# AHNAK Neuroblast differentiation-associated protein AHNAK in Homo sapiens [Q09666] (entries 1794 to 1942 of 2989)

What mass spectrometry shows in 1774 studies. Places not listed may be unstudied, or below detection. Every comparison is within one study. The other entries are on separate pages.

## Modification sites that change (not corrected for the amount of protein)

  S216 phosphorylation (Q09666): human retinal pigment epithelial cells | USP7 inhibitor (4 h) vs untreated | 1.9x higher (n=2)
  S216 phosphorylation (Q09666): human retinal pigment epithelial cells | okadaic acid vs untreated | 1.3x higher (n=3)
  S216 phosphorylation (Q09666): human RPE-1 retinal pigment epithelial cells | kinase-dead DYRK1A(K188R)-SFB vs wild-type DYRK1A-SFB overexpression | 1.4x lower (n=4)
  S216 phosphorylation (Q09666): human skin-derived mast cells cultured from skin | SCF (8 min) vs untreated | 2.4x lower (n=3)
  S216 phosphorylation (Q09666): human skin-derived mast cells cultured from skin | SCF (30 min) vs untreated | 2.4x lower (n=3)
  S216 phosphorylation (Q09666): human skin-derived mast cells cultured from foreskin tissue | SCF (8 min) vs untreated | 2.4x lower (n=3)
  S216 phosphorylation (Q09666): human skin-derived mast cells cultured from foreskin tissue | SCF (30 min) vs untreated | 2.4x lower (n=3)
  S216 phosphorylation (Q09666): human SW837 colorectal cancer cells | MRTX1257 (72 h) vs DMSO | 1.3x higher (n=4)
  S216 phosphorylation (Q09666): orthotopic xenograft tumours of human HPAF-II pancreatic cancer cells in NSG mice | ETC-159 (56 h) vs vehicle | 1.8x higher (n=5)
  S2185 phosphorylation (Q09666): human BT-474 cells | 10% serum (10 min) vs untreated | 2.3x lower (n=4)
  S2185 phosphorylation (Q09666): human DLD-1 cells | 10% serum (10 min) vs untreated | 1.8x lower (n=4)
  S220 phosphorylation (Q09666): human A549-ACE2 cells | SARS-CoV-2 infection (24 h) vs mock | 1.8x higher (n=3)
  S220 phosphorylation (Q09666): human cardiac myocytes (HCM) in culture | 10% serum (10 min) vs untreated | 43x lower (n=4)
  S220 phosphorylation (Q09666): human HCT116 cells | Salmonella infection for 2 h vs 30 min | 1.7x higher (n=3)
  S220 phosphorylation (Q09666): human foreskin fibroblast HFF-1 cells | monkeypox virus infection (12 h) vs mock | 1.9x lower (n=5)
  S220 phosphorylation (Q09666): human foreskin fibroblast HFF-1 cells | monkeypox virus infection (24 h) vs mock | 1.7x lower (n=5)
  S220 phosphorylation (Q09666): human MIA PaCa-2 cells | 10% serum (10 min) vs untreated | 2.5x lower (n=4)
  S220 phosphorylation (Q09666): human MM.1S multiple myeloma cells | 18 nM carfilzomib (24 h) vs DMSO | 16x higher (n=3)
  S220 phosphorylation (Q09666): human retinal pigment epithelial cells | USP7 inhibitor (4 h) vs untreated | 2.1x higher (n=2)
  S220 phosphorylation (Q09666): human RPE-1 retinal pigment epithelial cells | kinase-dead DYRK1A(K188R)-SFB vs wild-type DYRK1A-SFB overexpression | 1.4x lower (n=4)
  S220 phosphorylation (Q09666): differentiated human SGBS adipocytes at day 12 | 2 µM rosiglitazone vs solvent control | 1.8x lower (n=4)
  S220 phosphorylation (Q09666): differentiated human SGBS adipocytes at day 12 vs human SGBS preadipocytes | differentiated adipocytes (solvent) vs preadipocytes | 2.1x higher (n=4)
  S220 phosphorylation (Q09666): human U2OS cells | longdaysin (10 µM, 48 h) vs DMSO | 1.5x lower (n=3)
  S220 phosphorylation (Q09666): orthotopic xenograft tumours of human HPAF-II pancreatic cancer cells in NSG mice | ETC-159 (56 h) vs vehicle | 1.6x higher (n=5)
  S2205 phosphorylation (Q09666): human cardiac myocytes (HCM) in culture | 10% serum (10 min) vs untreated | 4.6x lower (n=4)
  S2252 phosphorylation (Q09666): human DLD-1 cells | 10% serum (10 min) vs untreated | 2.8x lower (n=4)
  S2287 phosphorylation (Q09666): human HaCaT cells | 10% serum (10 min) vs untreated | 2.2x higher (n=4)
  S2287 phosphorylation (Q09666): human retinal pigment epithelial cells | okadaic acid vs untreated | 8.3x higher (n=3)
  S230 phosphorylation (Q09666): human DLD-1 cells | 10% serum (10 min) vs untreated | 3.4x higher (n=4)
  S2313 phosphorylation (Q09666): human BT-474 cells | 10% serum (10 min) vs untreated | 3.2x lower (n=4)
  S2313 phosphorylation (Q09666): human cardiac myocytes (HCM) in culture | 10% serum (10 min) vs untreated | 1.5x lower (n=4)
  S2313 phosphorylation (Q09666): human ML-1 cells | 10% serum (10 min) vs untreated | 1.5x higher (n=4)
  S2313 phosphorylation (Q09666): human PANC-1 pancreatic carcinoma cells | vvDD-IL2 vaccinia virus infection vs mock | 1.5x lower (n=4)
  S2387 phosphorylation (Q09666): human DLD-1 cells | 10% serum (10 min) vs untreated | 1.6x lower (n=4)
  S2387 phosphorylation (Q09666): human PANC-1 pancreatic carcinoma cells | vvDD-IL2 vaccinia virus infection vs mock | 1.5x lower (n=4)
  S2387 phosphorylation (Q09666): human retinal pigment epithelial cells | okadaic acid vs untreated | 2.1x higher (n=3)
  S2397 phosphorylation (Q09666): human H1975 lung adenocarcinoma cells | osimertinib-resistant AZR4 vs sensitive parental, both treated with 50 nM osimertinib for 1 h | 2x higher (n=3)
  S2397 phosphorylation (Q09666): mononuclear cells from acute myeloid leukemia patient blood, snap-frozen | overnight delay vs direct processing, both snap-frozen | 3.9x higher (n=2)
  S2397 phosphorylation (Q09666): human MDA-MB-231 breast cancer cells | 500 nM HSND80 (4 h) vs DMSO | 2x lower (n=4)
  S2397 phosphorylation (Q09666): human MM.1S multiple myeloma cells | 18 nM carfilzomib (24 h) vs DMSO | 11x higher (n=3)
  S2397 phosphorylation (Q09666): human PANC-1 pancreatic carcinoma cells | vvDD-IL2 vaccinia virus infection vs mock | 2.9x higher (n=4)
  S2397 phosphorylation (Q09666): human retinal pigment epithelial cells | USP7 inhibitor (2 h) vs untreated | 2x higher (n=3)
  S2397 phosphorylation (Q09666): human retinal pigment epithelial cells | USP7 inhibitor (4 h) vs untreated | 2.6x higher (n=2)
  S2397 phosphorylation (Q09666): human retinal pigment epithelial cells | okadaic acid vs untreated | 2.2x higher (n=3)
  S2397 phosphorylation (Q09666): human RPE-1 retinal pigment epithelial cells | kinase-dead DYRK1A(K188R)-SFB vs wild-type DYRK1A-SFB overexpression | 1.4x higher (n=4)
  S2397 phosphorylation (Q09666): differentiated human SGBS adipocytes at day 12 | 2 µM rosiglitazone vs solvent control | quantified only in rosiglitazone (n=4)
  S2397 phosphorylation (Q09666): differentiated human SGBS adipocytes at day 12 vs human SGBS preadipocytes | differentiated adipocytes (solvent) vs preadipocytes | quantified only in preadipocytes (n=4)
  S2397 phosphorylation (Q09666): human skin-derived mast cells cultured from skin | SCF (8 min) vs untreated | quantified only in SCF 8 min (n=3)
  S2397 phosphorylation (Q09666): CMAS knockout THP-1 macrophages stimulated with LPS | lipid-tethered Siglec-9 glycopolypeptide vs vehicle, both with LPS for 5 min | 2.3x higher (n=3)
  S2397 phosphorylation (Q09666): human WM239a melanoma cells stably expressing BRAF V600E | trametinib (1 µM, 2 h) vs DMSO | 9.2x lower (n=4)
  S2397 phosphorylation (Q09666): human WM239a melanoma cells stably transfected with empty vector | 100 nM trametinib (2 h) vs DMSO | 4.1x lower (n=4)
  S2423 phosphorylation (Q09666): human cardiac myocytes (HCM) in culture | 10% serum (10 min) vs untreated | 4x higher (n=4)
  S2423 phosphorylation (Q09666): human DLD-1 cells | 10% serum (10 min) vs untreated | 2.9x higher (n=4)
  S2454 phosphorylation (Q09666): human BT-474 cells | 10% serum (10 min) vs untreated | 5.1x lower (n=4)
  S2454 phosphorylation (Q09666): human cardiac myocytes (HCM) in culture | 10% serum (10 min) vs untreated | 1.6x lower (n=4)
  S2454 phosphorylation (Q09666): human ML-1 cells | 10% serum (10 min) vs untreated | 2.1x higher (n=4)
  S2454 phosphorylation (Q09666): human PANC-1 pancreatic carcinoma cells | vvDD-IL2 vaccinia virus infection vs mock | 1.4x lower (n=4)
  S2454 phosphorylation (Q09666): human retinal pigment epithelial cells | okadaic acid vs untreated | 4.3x higher (n=3)
  S2542 phosphorylation (Q09666): human MIA PaCa-2 cells | 10% serum (10 min) vs untreated | 19x lower (n=4)
  S2580 phosphorylation (Q09666): human BT-474 cells | 10% serum (10 min) vs untreated | 1.6x lower (n=4)
  S2580 phosphorylation (Q09666): human ML-1 cells | 10% serum (10 min) vs untreated | 1.6x higher (n=4)
  S2580 phosphorylation (Q09666): human OVCAR5 ovarian cancer cells | cisplatin for 24 h vs untreated, V5-CT45 cells | 3.2x lower (n=4)
  S2580 phosphorylation (Q09666): human PANC-1 pancreatic carcinoma cells | vvDD-IL2 vaccinia virus infection vs mock | 1.4x lower (n=4)
  S2580 phosphorylation (Q09666): human retinal pigment epithelial cells | okadaic acid vs untreated | 3.2x higher (n=3)
  S2600 and/or S2728 and/or S4278 phosphorylation (Q09666): human BT-474 cells | 10% serum (10 min) vs untreated | 3.1x lower (n=4)
  S2600 and/or S2728 and/or S4278 phosphorylation (Q09666): human cardiac myocytes (HCM) in culture | 10% serum (10 min) vs untreated | 3x lower (n=4)
  S2600 and/or S2728 and/or S4278 phosphorylation (Q09666): human ML-1 cells | 10% serum (10 min) vs untreated | 5.4x lower (n=4)
  S2708 phosphorylation (Q09666): human SU-DHL-4 cells | additional 10% serum (10 min) vs untreated | 15x higher (n=4)
  S283 phosphorylation (Q09666): human DLD-1 cells | 10% serum (10 min) vs untreated | 43x lower (n=4)
  S2836 phosphorylation (Q09666): human BT-474 cells | 10% serum (10 min) vs untreated | 2.4x lower (n=4)
  S2836 phosphorylation (Q09666): human cardiac myocytes (HCM) in culture | 10% serum (10 min) vs untreated | 1.5x lower (n=4)
  S2836 phosphorylation (Q09666): human ML-1 cells | 10% serum (10 min) vs untreated | 1.7x higher (n=4)
  S2836 phosphorylation (Q09666): human PANC-1 pancreatic carcinoma cells | vvDD-IL2 vaccinia virus infection vs mock | 1.5x lower (n=4)
  S295 phosphorylation (Q09666): human DLD-1 cells | 10% serum (10 min) vs untreated | 4.1x higher (n=4)
  S295 phosphorylation (Q09666): human HaCaT cells | 10% serum (10 min) vs untreated | 5x higher (n=4)
  S295 phosphorylation (Q09666): human retinal pigment epithelial cells | okadaic acid vs untreated | 3.5x higher (n=3)
  S2984 phosphorylation (Q09666): human cardiac myocytes (HCM) in culture | 10% serum (10 min) vs untreated | 1.9x lower (n=4)
  S3054 phosphorylation (Q09666): human OVCAR5 ovarian cancer cells | cisplatin for 24 h vs untreated, V5-CT45 cells | 1.8x lower (n=4)
  S3054 phosphorylation (Q09666): human PANC-1 pancreatic carcinoma cells | vvDD-IL2 vaccinia virus infection vs mock | 1.4x lower (n=4)
  S3054 phosphorylation (Q09666): human pancreatic ductal adenocarcinoma cells | copanlisib plus subasumstat (24 h) vs vehicle control (24 h) | 2x lower (n=3)
  S3054 phosphorylation (Q09666): human retinal pigment epithelial cells | USP7 inhibitor (4 h) vs untreated | 1.3x lower (n=2)
  S3054 phosphorylation (Q09666): human retinal pigment epithelial cells | okadaic acid vs untreated | 2.8x higher (n=3)
  S3054 and/or S3836 phosphorylation (Q09666): human MCF7 breast cancer cells | tamoxifen-resistant (TAMR) vs parental, both serum-starved and unstimulated | 4.9x lower (n=3)
  S3092 phosphorylation (Q09666): human SU-DHL-4 cells | additional 10% serum (10 min) vs untreated | 20x higher (n=4)
  S3112 phosphorylation (Q09666): human PANC-1 pancreatic carcinoma cells | vvDD-IL2 vaccinia virus infection vs mock | 1.5x lower (n=4)
  S3220 phosphorylation (Q09666): human BT-474 cells | 10% serum (10 min) vs untreated | 1.8x lower (n=4)
  S3220 phosphorylation (Q09666): human OVCAR5 ovarian cancer cells | cisplatin for 24 h vs untreated, V5 control cells | 2.8x lower (n=4)
  S3294 phosphorylation (Q09666): human BT-474 cells | 10% serum (10 min) vs untreated | 2.2x lower (n=4)
  S3294 phosphorylation (Q09666): human cardiac myocytes (HCM) in culture | 10% serum (10 min) vs untreated | 2.5x lower (n=4)
  S3294 phosphorylation (Q09666): human DLD-1 cells | 10% serum (10 min) vs untreated | 3.8x lower (n=4)
  S3305 phosphorylation (Q09666): human pluripotent stem cells differentiating into cerebral organoids | 4 days vs 0 min of differentiation | 1.6x higher (n=4)
  S3314 phosphorylation (Q09666): human PANC-1 pancreatic carcinoma cells | vvDD-IL2 vaccinia virus infection vs mock | 1.4x higher (n=4)
  S332 phosphorylation (Q09666): human 5637 bladder cancer cells | hypoxia and glucose deprivation vs normoxia and glucose-replete | 2.6x higher (n=3)
  S332 phosphorylation (Q09666): human BT-474 cells | 10% serum (10 min) vs untreated | 1.9x lower (n=4)
  S332 phosphorylation (Q09666): human cardiac myocytes (HCM) in culture | 10% serum (10 min) vs untreated | 5.8x higher (n=4)
  S332 phosphorylation (Q09666): human coronary artery endothelial cells in culture | VEGFA (5 min) vs untreated | quantified only in VEGFA 5 min (n=4)
  S332 phosphorylation (Q09666): human coronary artery endothelial cells in culture | VEGFA (15 min) vs untreated | quantified only in VEGFA 15 min (n=4)
  S332 phosphorylation (Q09666): human DLD-1 cells | 10% serum (10 min) vs untreated | 3.3x higher (n=4)
  S332 phosphorylation (Q09666): human HaCaT cells | 10% serum (10 min) vs untreated | 2.5x higher (n=4)
  S332 phosphorylation (Q09666): left ventricle myocardium of adult humans | advanced heart failure vs non-failing control | 1.6x higher (n=8)
  S332 phosphorylation (Q09666): human ML-1 cells | 10% serum (10 min) vs untreated | 6.5x higher (n=4)
  S332 phosphorylation (Q09666): human retinal pigment epithelial cells | okadaic acid vs untreated | 1.4x higher (n=3)
  S332 phosphorylation (Q09666): differentiated human SGBS adipocytes at day 12 | 2 µM rosiglitazone vs solvent control | 1.8x lower (n=4)
  S332 phosphorylation (Q09666): differentiated human SGBS adipocytes at day 12 vs human SGBS preadipocytes | differentiated adipocytes (solvent) vs preadipocytes | 8.3x higher (n=4)
  S332 phosphorylation (Q09666): human SW-480 colorectal adenocarcinoma cells | LB-100 (4 µM, 12 h) vs untreated | 2.6x higher (n=4)
  S3326 phosphorylation (Q09666): human A549 cells | HBSS starvation (1 h) vs fed DMEM | 2.2x higher (n=6)
  S3326 phosphorylation (Q09666): human BT-474 cells | 10% serum (10 min) vs untreated | 9.7x lower (n=4)
  S3326 phosphorylation (Q09666): human cardiac myocytes (HCM) in culture | 10% serum (10 min) vs untreated | 2.3x lower (n=4)
  S3326 phosphorylation (Q09666): human DLD-1 cells | 10% serum (10 min) vs untreated | 5x lower (n=4)
  S3326 phosphorylation (Q09666): human HaCaT cells | 10% serum (10 min) vs untreated | 2.5x lower (n=4)
  S3326 phosphorylation (Q09666): human ML-1 cells | 10% serum (10 min) vs untreated | 1.5x lower (n=4)
  S3326 phosphorylation (Q09666): human OVCAR5 ovarian cancer cells | cisplatin for 24 h vs untreated, V5-CT45 cells | 2.7x lower (n=4)
  S3326 phosphorylation (Q09666): human PANC-1 pancreatic carcinoma cells | vvDD-IL2 vaccinia virus infection vs mock | 1.8x lower (n=4)
  S3326 phosphorylation (Q09666): human retinal pigment epithelial cells | USP7 inhibitor (2 h) vs untreated | 1.4x higher (n=3)
  S3326 phosphorylation (Q09666): human retinal pigment epithelial cells | USP7 inhibitor (4 h) vs untreated | 2.3x higher (n=2)
  S3326 phosphorylation (Q09666): human retinal pigment epithelial cells | okadaic acid vs untreated | 3.8x higher (n=3)
  S3326 phosphorylation (Q09666): human RPE1 epithelial cells | DYRK1B-SFB overexpression (doxycycline, 36 h) vs DYRK1B control line | 1.5x higher (n=2)
  S3360 phosphorylation (Q09666): human cardiac myocytes (HCM) in culture | 10% serum (10 min) vs untreated | 2x lower (n=4)
  S3360 phosphorylation (Q09666): human OVCAR5 ovarian cancer cells | cisplatin for 24 h vs untreated, V5 control cells | 1.7x lower (n=4)
  S3360 phosphorylation (Q09666): human OVCAR5 ovarian cancer cells | cisplatin for 24 h vs untreated, V5-CT45 cells | 2.4x lower (n=4)
  S3360 phosphorylation (Q09666): human RPE1 epithelial cells | DYRK1B-SFB overexpression (doxycycline, 36 h) vs DYRK1B control line | 2.1x lower (n=2)
  S3360 phosphorylation (Q09666): human RPE-1 retinal pigment epithelial cells | DYRK1A(WT)-SFB overexpression vs parental | 2.2x lower (n=4)
  S3360 phosphorylation (Q09666): human RPE-1 retinal pigment epithelial cells | kinase-dead DYRK1A(K188R)-SFB vs wild-type DYRK1A-SFB overexpression | 2.2x higher (n=4)
  S3360 phosphorylation (Q09666): human skin-derived mast cells cultured from skin | SCF (8 min) vs untreated | 1.6x higher (n=3)
  S3360 phosphorylation (Q09666): human skin-derived mast cells cultured from foreskin tissue | SCF (8 min) vs untreated | 1.6x higher (n=3)
  S3362 phosphorylation (Q09666): human PC3 prostate cancer cells | 10 µM KBU2046 (4 h) vs vehicle | 1.7x higher (n=3)
  S3362 phosphorylation (Q09666): human RPE1 epithelial cells | DYRK1B-SFB overexpression (doxycycline, 36 h) vs DYRK1B control line | 2.6x lower (n=2)
  S3362 phosphorylation (Q09666): human RPE-1 retinal pigment epithelial cells | DYRK1A(WT)-SFB overexpression vs parental | 2.2x lower (n=4)
  S3362 phosphorylation (Q09666): human RPE-1 retinal pigment epithelial cells | kinase-dead DYRK1A(K188R)-SFB vs wild-type DYRK1A-SFB overexpression | 2.3x higher (n=4)
  S3362 phosphorylation (Q09666): human SW-480 colorectal adenocarcinoma cells | LB-100 (4 µM, 12 h) vs untreated | 1.5x lower (n=4)
  S337 phosphorylation (Q09666): human ML-1 cells | 10% serum (10 min) vs untreated | 26x higher (n=4)
  S337 phosphorylation (Q09666): human OVCAR5 ovarian cancer cells | cisplatin for 24 h vs untreated, V5 control cells | 4.3x lower (n=4)
  S337 phosphorylation (Q09666): human OVCAR5 ovarian cancer cells | cisplatin for 24 h vs untreated, V5-CT45 cells | 5x lower (n=4)
  S3409 phosphorylation (Q09666): human RPE-1 retinal pigment epithelial cells | DYRK1A(WT)-SFB overexpression vs parental | 1.3x lower (n=4)
  S3409 phosphorylation (Q09666): human RPE-1 retinal pigment epithelial cells | kinase-dead DYRK1A(K188R)-SFB vs wild-type DYRK1A-SFB overexpression | 1.4x higher (n=4)
  S3409 phosphorylation (Q09666): human skin-derived mast cells cultured from skin | SCF (8 min) vs untreated | quantified only in SCF 8 min (n=3)
  S3411 phosphorylation (Q09666): human 5637 bladder cancer cells | hypoxia and glucose deprivation vs normoxia and glucose-replete | 1.8x higher (n=3)
  S3411 phosphorylation (Q09666): human OVCAR5 ovarian cancer cells | cisplatin for 24 h vs untreated, V5 control cells | 1.8x lower (n=4)
  S3411 phosphorylation (Q09666): human OVCAR5 ovarian cancer cells | cisplatin for 24 h vs untreated, V5-CT45 cells | 1.8x lower (n=4)
  S3411 phosphorylation (Q09666): human PANC-1 pancreatic carcinoma cells | vvDD-IL2 vaccinia virus infection vs mock | 1.6x higher (n=4)
  S3411 phosphorylation (Q09666): human RPE1 epithelial cells | DYRK1B-SFB overexpression (doxycycline, 36 h) vs DYRK1B control line | 1.4x lower (n=2)
  S3411 phosphorylation (Q09666): human RPE-1 retinal pigment epithelial cells | DYRK1A(WT)-SFB overexpression vs parental | 1.7x lower (n=4)
  S3411 phosphorylation (Q09666): human RPE-1 retinal pigment epithelial cells | kinase-dead DYRK1A(K188R)-SFB vs wild-type DYRK1A-SFB overexpression | 1.7x higher (n=4)
  S3412 phosphorylation (Q09666): human cardiac myocytes (HCM) in culture | 10% serum (10 min) vs untreated | 1.7x higher (n=4)
  S3412 phosphorylation (Q09666): human OVCAR5 ovarian cancer cells | cisplatin for 24 h vs untreated, V5-CT45 cells | 2.2x lower (n=4)
  S3412 phosphorylation (Q09666): human PANC-1 pancreatic carcinoma cells | vvDD-IL2 vaccinia virus infection vs mock | 1.6x higher (n=4)
  S3412 phosphorylation (Q09666): human retinal pigment epithelial cells | USP7 inhibitor (2 h) vs untreated | 2.1x higher (n=3)
  S3412 phosphorylation (Q09666): human retinal pigment epithelial cells | USP7 inhibitor (4 h) vs untreated | 2.3x higher (n=2)
  S3412 phosphorylation (Q09666): human retinal pigment epithelial cells | okadaic acid vs untreated | 2.7x higher (n=3)